**Staphylococcus aureus Anaerobic ribonucleotide reductase, large subunit (nrdD) [A0A0H2XG23]**

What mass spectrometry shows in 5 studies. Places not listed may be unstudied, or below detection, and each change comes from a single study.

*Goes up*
- S. aureus Newman cultured in TSB | crizotinib (0.5x MIC, 1 h) vs untreated | 1.7× (n=3)
- cells of Staphylococcus aureus USA300 LAC grown in TSB | 6 h vs 3 h of growth | 1.7× (n=4)

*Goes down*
- Staphylococcus aureus strain BPH2819 cultured cells | pooled human serum (2 h) vs RPMI 1640 medium (2 h) | 1.8× (n=6)
- Staphylococcus aureus USA300 LAC wild-type cells grown in TSB | 500 µM 2,2-dipyridyl (6 h) vs untreated | quantified only in untreated (n=3)
- Staphylococcus aureus USA300 Lac (JE2) cells | 6 µM L15 (5 h) vs DMSO | 2× (n=4)
- cells of Staphylococcus aureus USA300 LAC grown in TSB | 16 h vs 3 h of growth | 2.1× (n=4)